H2AZ2 (Histone H2A.V) in Oryctolagus cuniculus

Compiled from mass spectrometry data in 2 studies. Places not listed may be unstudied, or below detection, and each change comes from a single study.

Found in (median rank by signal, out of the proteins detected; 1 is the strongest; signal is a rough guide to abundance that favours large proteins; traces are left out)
• liver (Oryctolagus cuniculus with Rabbit haemorrhagic disease virus) — rank 170 of 1200 (1 study)
• liver — rank 220 of 1100 (1 study)
• heart left ventricle — rank 2400 of 4300 (1 study)